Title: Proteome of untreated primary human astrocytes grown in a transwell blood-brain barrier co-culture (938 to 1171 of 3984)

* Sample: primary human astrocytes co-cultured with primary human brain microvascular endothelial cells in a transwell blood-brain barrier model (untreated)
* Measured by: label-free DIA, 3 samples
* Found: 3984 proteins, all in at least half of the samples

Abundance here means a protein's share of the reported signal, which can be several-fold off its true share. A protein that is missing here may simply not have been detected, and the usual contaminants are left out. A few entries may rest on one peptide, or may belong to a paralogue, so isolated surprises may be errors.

gene_name	accession	protein_name	abundance (ppm)
COL1A2	P08123	Collagen alpha-2(I) chain	170
KRT7	P08729	Keratin, type II cytoskeletal 7	170
ERGIC1	Q969X5	Endoplasmic reticulum-Golgi intermediate compartment protein 1	170
PSMC5	P62195	26S proteasome regulatory subunit 8	170
DCTN1	Q14203	Dynactin subunit 1	170
MYDGF	Q969H8	Myeloid-derived growth factor	170
PPP2R2A	P63151	Serine/threonine-protein phosphatase 2A 55 kDa regulatory subunit B alpha isoform	170
UBE2I	P63279	SUMO-conjugating enzyme UBC9	170
CRTAP	O75718	Cartilage-associated protein	170
PFDN4	Q9NQP4	Prefoldin subunit 4	170
CDCP1	Q9H5V8	CUB domain-containing protein 1	170
CSNK2B	P67870	Casein kinase II subunit beta	170
CTPS1	P17812	CTP synthase 1	170
CAVIN1	Q6NZI2	Caveolae-associated protein 1	160
RO60	P10155	RNA-binding protein RO60	160
ILK	Q13418	Scaffold protein ILK	160
COPS8	Q99627	COP9 signalosome complex subunit 8	160
NDUFA9	Q16795	NADH dehydrogenase [ubiquinone] 1 alpha subcomplex subunit 9, mitochondrial	160
LSM7	Q9UK45	U6 snRNA-associated Sm-like protein LSm7	160
PPP1R14B	Q96C90	Protein phosphatase 1 regulatory subunit 14B	160
NDUFB10	O96000	NADH dehydrogenase [ubiquinone] 1 beta subcomplex subunit 10	160
PDCD10	Q9BUL8	Programmed cell death protein 10	160
ACSL3	O95573	Fatty acid CoA ligase Acsl3	160
QDPR	P09417	Dihydropteridine reductase	160
BOLA2	Q9H3K6	BolA-like protein 2	160
ATP1B3	P54709	Sodium/potassium-transporting ATPase subunit beta-3	160
LSS	P48449	Lanosterol synthase	160
HNRNPR	O43390	Heterogeneous nuclear ribonucleoprotein R	160
BANF1	O75531	Barrier-to-autointegration factor	160
USP24	Q9UPU5	Ubiquitin carboxyl-terminal hydrolase 24	160
PSAT1	Q9Y617	Phosphoserine aminotransferase	160
DBNL	Q9UJU6	Drebrin-like protein	160
YKT6	O15498	Synaptobrevin homolog YKT6	160
PBXIP1	Q96AQ6	Pre-B-cell leukemia transcription factor-interacting protein 1	160
PSMD7	P51665	26S proteasome non-ATPase regulatory subunit 7	160
NDUFV1	P49821	NADH dehydrogenase [ubiquinone] flavoprotein 1, mitochondrial	160
RAB2A	P61019	Ras-related protein Rab-2A	160
ERG28	Q9UKR5	Ergosterol biosynthetic protein 28 homolog	160
DDAH2	O95865	Putative hydrolase DDAH2	160
ANKRD30B/ANKRD30A	Q9BXX2	Ankyrin repeat domain-containing protein 30B	160
RALY	Q9UKM9	RNA-binding protein Raly	160
EDF1	O60869	Endothelial differentiation-related factor 1	160
EMC1	Q8N766	ER membrane protein complex subunit 1	160
CRYZ	Q08257	Quinone oxidoreductase	160
FERMT2	Q96AC1	Fermitin family homolog 2	160
ELOB	Q15370	Elongin-B	160
IRGQ	Q8WZA9	Immunity-related GTPase family Q protein	160
SNRNP200	O75643	U5 small nuclear ribonucleoprotein 200 kDa helicase	160
PAK2	Q13177	Serine/threonine-protein kinase PAK 2	160
TMEM167A	Q8TBQ9	Protein kish-A	160
COPS4	Q9BT78	COP9 signalosome complex subunit 4	160
CAV1	Q03135	Caveolin-1	160
CDKN2A	P42771	Cyclin-dependent kinase inhibitor 2A	160
CARHSP1	Q9Y2V2	Calcium-regulated heat-stable protein 1	160
CAPN15	O75808	Calpain-15	160
TOP1	P11387	DNA topoisomerase 1	160
PDAP1	Q13442	28 kDa heat- and acid-stable phosphoprotein	160
EIF5	P55010	Eukaryotic translation initiation factor 5	160
LSM3	P62310	U6 snRNA-associated Sm-like protein LSm3	160
RRM1	P23921	Ribonucleoside-diphosphate reductase large subunit	160
ACOT8	O14734	Acyl-coenzyme A thioesterase 8	160
EPHX1	P07099	Epoxide hydrolase 1	160
PRPS1	P60891	Ribose-phosphate pyrophosphokinase 1	160
UQCRFS1	P47985	Cytochrome b-c1 complex subunit Rieske, mitochondrial	160
PABPC4	Q13310	Polyadenylate-binding protein 4	160
PRPF8	Q6P2Q9	Pre-mRNA-processing-splicing factor 8	150
MAGOH/MAGOHB	P61326	Protein mago nashi homolog	150
RIOX1	Q9H6W3	Ribosomal oxygenase 1	150
GRPEL1	Q9HAV7	GrpE protein homolog 1, mitochondrial	150
COL6A1	P12109	Collagen alpha-1(VI) chain	150
SEC13	P55735	Protein SEC13 homolog	150
DLAT	P10515	Dihydrolipoyllysine-residue acetyltransferase component of pyruvate dehydrogenase complex, mitochondrial	150
ALYREF	Q86V81	THO complex subunit 4	150
SNRNP70	P08621	U1 small nuclear ribonucleoprotein 70 kDa	150
FKBP2	P26885	Peptidyl-prolyl cis-trans isomerase FKBP2	150
SEPTIN7	Q16181	Septin-7	150
SMAD1	Q15797	Mothers against decapentaplegic homolog 1	150
DYNC1LI2	O43237	Cytoplasmic dynein 1 light intermediate chain 2	150
PMPCB	O75439	Mitochondrial-processing peptidase subunit beta	150
NCSTN	Q92542	Nicastrin	150
OCIAD1	Q9NX40	OCIA domain-containing protein 1	150
DNM2	P50570	Dynamin-2	150
TPM1	P09493	Tropomyosin alpha-1 chain	150
FUBP3	Q96I24	Far upstream element-binding protein 3	150
NUDCD2	Q8WVJ2	NudC domain-containing protein 2	150
NDUFV2	P19404	NADH dehydrogenase [ubiquinone] flavoprotein 2, mitochondrial	150
NNMT	P40261	Nicotinamide N-methyltransferase	150
HACD3	Q9P035	Very-long-chain (3R)-3-hydroxyacyl-CoA dehydratase 3	150
LRRC47	Q8N1G4	Leucine-rich repeat-containing protein 47	150
RPL21	P46778	Large ribosomal subunit protein eL21	150
SSR3	Q9UNL2	Translocon-associated protein subunit gamma	150
SSRP1	Q08945	FACT complex subunit SSRP1	150
UBE2K	P61086	Ubiquitin-conjugating enzyme E2 K	150
RBBP7	Q16576	Histone-binding protein RBBP7	150
SERPINE1	P05121	Plasminogen activator inhibitor 1	150
DDAH1	O94760	N(G),N(G)-dimethylarginine dimethylaminohydrolase 1	150
CRK	P46108	Adapter molecule crk	150
AP3B1	O00203	AP-3 complex subunit beta-1	150
SLC25A12	O75746	Electrogenic aspartate/glutamate antiporter SLC25A12, mitochondrial	150
GCSH	P23434	Glycine cleavage system H protein, mitochondrial	150
TSPO	P30536	Translocator protein	150
FDFT1	P37268	Squalene synthase	150
CNN1	P51911	Calponin-1	150
GSTM2	P28161	Glutathione S-transferase Mu 2	150
HNRNPF	P52597	Heterogeneous nuclear ribonucleoprotein F	150
NIPSNAP2	O75323	Protein NipSnap homolog 2	150
RBP1	P09455	Retinol-binding protein 1	150
PABPN1/BCL2L2	Q86U42	Polyadenylate-binding protein 2	150
HDAC2	Q92769	Histone deacetylase 2	150
SNRPE	P62304	Small nuclear ribonucleoprotein E	150
XPO1	O14980	Exportin-1	150
GET3	O43681	ATPase GET3	150
AP1M1	Q9BXS5	AP-1 complex subunit mu-1	150
LSM8	O95777	U6 snRNA-associated Sm-like protein LSm8	150
LMNB1	P20700	Lamin-B1	150
NDUFB11	Q9NX14	NADH dehydrogenase [ubiquinone] 1 beta subcomplex subunit 11, mitochondrial	140
TICAM2/TMED7	Q86XR7	TIR domain-containing adapter molecule 2	140
ARL1	P40616	ADP-ribosylation factor-like protein 1	140
RBM39	Q14498	RNA-binding protein 39	140
NTMT1	Q9BV86	N-terminal Xaa-Pro-Lys N-methyltransferase 1	140
TTYH3	Q9C0H2	Protein tweety homolog 3	140
UBA6	A0AVT1	Ubiquitin-like modifier-activating enzyme 6	140
PPP1R12A	O14974	Protein phosphatase 1 regulatory subunit 12A	140
NQO2	P16083	Ribosyldihydronicotinamide dehydrogenase [quinone]	140
HNRNPUL2	Q1KMD3	Heterogeneous nuclear ribonucleoprotein U-like protein 2	140
RANGAP1	P46060	Ran GTPase-activating protein 1	140
PTPRK	Q15262	Receptor-type tyrosine-protein phosphatase kappa	140
MYG1	Q9HB07	MYG1 exonuclease	140
GATD3	P0DPI2	Glutamine amidotransferase-like class 1 domain-containing protein 3, mitochondrial	140
TUBGCP2	Q9BSJ2	Gamma-tubulin complex component 2	140
PACSIN2	Q9UNF0	Protein kinase C and casein kinase substrate in neurons protein 2	140
RAB31	Q13636	Ras-related protein Rab-31	140
PSMB8	P28062	Proteasome subunit beta type-8	140
CSRP1	P21291	Cysteine and glycine-rich protein 1	140
ALDH9A1	P49189	4-trimethylaminobutyraldehyde dehydrogenase	140
MPST	P25325	3-mercaptopyruvate sulfurtransferase	140
PPP1CB	P62140	Serine/threonine-protein phosphatase PP1-beta catalytic subunit	140
PPP3CA	Q08209	Protein phosphatase 3 catalytic subunit alpha	140
TM9SF3	Q9HD45	Transmembrane 9 superfamily member 3	140
ATXN2L	Q8WWM7	Ataxin-2-like protein	140
WDR77	Q9BQA1	Methylosome protein WDR77	140
SDHA	P31040	Succinate dehydrogenase [ubiquinone] flavoprotein subunit, mitochondrial	140
DCTN3	O75935	Dynactin subunit 3	140
SLC25A11	Q02978	Mitochondrial 2-oxoglutarate/malate carrier protein	140
UPF1	Q92900	Regulator of nonsense transcripts 1	140
EIF3H	O15372	Eukaryotic translation initiation factor 3 subunit H	140
RCN3	Q96D15	Reticulocalbin-3	140
ZNF207	O43670	BUB3-interacting and GLEBS motif-containing protein ZNF207	140
SCAMP4	Q969E2	Secretory carrier-associated membrane protein 4	140
S100A16	Q96FQ6	Protein S100-A16	140
SNRPD1	P62314	Small nuclear ribonucleoprotein Sm D1	140
PDCD6	O75340	Programmed cell death protein 6	140
NHERF1	O14745	Na(+)/H(+) exchange regulatory cofactor NHE-RF1	140
IPO7	O95373	Importin-7	140
FBLIM1	Q8WUP2	Filamin-binding LIM protein 1	140
UQCRFS1P1	P0C7P4	Putative cytochrome b-c1 complex subunit Rieske-like protein 1	140
PTK2	Q05397	Focal adhesion kinase 1	140
AP2S1	P53680	AP-2 complex subunit sigma	140
NCLN	Q969V3	BOS complex subunit NCLN	140
RPS15	P62841	Small ribosomal subunit protein uS19	140
SYPL1	Q16563	Synaptophysin-like protein 1	140
PGM1	P36871	Phosphoglucomutase-1	140
MRPL54	Q6P161	Large ribosomal subunit protein mL54	140
NDUFB2	O95178	NADH dehydrogenase [ubiquinone] 1 beta subcomplex subunit 2, mitochondrial	140
EHD4	Q9H223	EH domain-containing protein 4	140
ARF6	P62330	ADP-ribosylation factor 6	140
SOD1	P00441	Superoxide dismutase [Cu-Zn]	140
IER3IP1	Q9Y5U9	Immediate early response 3-interacting protein 1	140
DCBLD2	Q96PD2	Discoidin, CUB and LCCL domain-containing protein 2	140
HNRNPUL1	Q9BUJ2	Heterogeneous nuclear ribonucleoprotein U-like protein 1	140
HGS	O14964	Hepatocyte growth factor-regulated tyrosine kinase substrate	140
TUBA4A	P68366	Tubulin alpha-4A chain	140
ADISSP	Q9GZN8	Adipose-secreted signaling protein	140
PYM1	Q9BRP8	Partner of Y14 and mago	140
FLII	Q13045	Protein flightless-1 homolog	140
SEC62	Q99442	Translocation protein SEC62	140
TMEM263	Q8WUH6	Transmembrane protein 263	140
HP1BP3	Q5SSJ5	Heterochromatin protein 1-binding protein 3	140
STUB1	Q9UNE7	E3 ubiquitin-protein ligase CHIP	140
CPT1A	P50416	Carnitine O-palmitoyltransferase 1, liver isoform	140
EIF3D	O15371	Eukaryotic translation initiation factor 3 subunit D	140
NDUFB4	O95168	NADH dehydrogenase [ubiquinone] 1 beta subcomplex subunit 4	140
DTYMK	P23919	Thymidylate kinase	140
BAG2	O95816	BAG family molecular chaperone regulator 2	140
UBA2	Q9UBT2	SUMO-activating enzyme subunit 2	140
GALNT2	Q10471	Polypeptide N-acetylgalactosaminyltransferase 2	140
PPP1R18	Q6NYC8	Phostensin	140
IDH3A	P50213	Isocitrate dehydrogenase [NAD] subunit alpha, mitochondrial	140
APP	P05067	Amyloid-beta precursor protein	140
PRKACA	P17612	cAMP-dependent protein kinase catalytic subunit alpha	140
PFDN2	Q9UHV9	Prefoldin subunit 2	130
RSL1D1	O76021	Ribosomal L1 domain-containing protein 1	130
CD58	P19256	Lymphocyte function-associated antigen 3	130
SYNE1	Q8NF91	Nesprin-1	130
COMT	P21964	Catechol O-methyltransferase	130
GLRX	P35754	Glutaredoxin-1	130
CPNE3	O75131	Copine-3	130
SCP2	P22307	Sterol carrier protein 2	130
MPDU1	O75352	Mannose-P-dolichol utilization defect 1 protein	130
SDCBP	O00560	Syntenin-1	130
NASP	P49321	Nuclear autoantigenic sperm protein	130
AHNAK2	Q8IVF2	Protein AHNAK2	130
SUMO1	P63165	Small ubiquitin-related modifier 1	130
MAML1	Q92585	Mastermind-like protein 1	130
TIMM8B	Q9Y5J9	Mitochondrial import inner membrane translocase subunit Tim8 B	130
TAX1BP3	O14907	Tax1-binding protein 3	130
UROD	P06132	Uroporphyrinogen decarboxylase	130
MBNL2/MBNL1	Q5VZF2	Muscleblind-like protein 2	130
FLOT1	O75955	Flotillin-1	130
LRP1	Q07954	Prolow-density lipoprotein receptor-related protein 1	130
ATP13A1	Q9HD20	Endoplasmic reticulum transmembrane helix translocase	130
U2AF2	P26368	Splicing factor U2AF 65 kDa subunit	130
GFPT2	O94808	Glutamine--fructose-6-phosphate aminotransferase [isomerizing] 2	130
DPP3	Q9NY33	Dipeptidyl peptidase 3	130
MAGT1	Q9H0U3	Dolichyl-diphosphooligosaccharide--protein glycosyltransferase subunit MAGT1	130
CD47	Q08722	Leukocyte surface antigen CD47	130
GSTM3	P21266	Glutathione S-transferase Mu 3	130
SNRPA1	P09661	U2 small nuclear ribonucleoprotein A'	130
PALM2AKAP2	Q9Y2D5	PALM2-AKAP2 fusion protein	130
PIGS	Q96S52	GPI-anchor transamidase component PIGS	130
SLC30A7	Q8NEW0	Zinc transporter 7	130
MVD	P53602	Diphosphomevalonate decarboxylase	130
SUCLA2	Q9P2R7	Succinate--CoA ligase [ADP-forming] subunit beta, mitochondrial	130
MYO5A	Q9Y4I1	Unconventional myosin-Va	130
USP14	P54578	Ubiquitin carboxyl-terminal hydrolase 14	130
TAPBP	O15533	Tapasin	130
ERAP2	Q6P179	Endoplasmic reticulum aminopeptidase 2	130
SAMM50	Q9Y512	Sorting and assembly machinery component 50 homolog	130
STT3B	Q8TCJ2	Dolichyl-diphosphooligosaccharide--protein glycosyltransferase subunit STT3B	130
ABCF1	Q8NE71	ATP-binding cassette sub-family F member 1	130
IMPA1	P29218	Inositol monophosphatase 1	130
VPS4B	O75351	Vacuolar protein sorting-associated protein 4B	130
PDCD5	O14737	Programmed cell death protein 5	130
MAVS	Q7Z434	Mitochondrial antiviral-signaling protein	130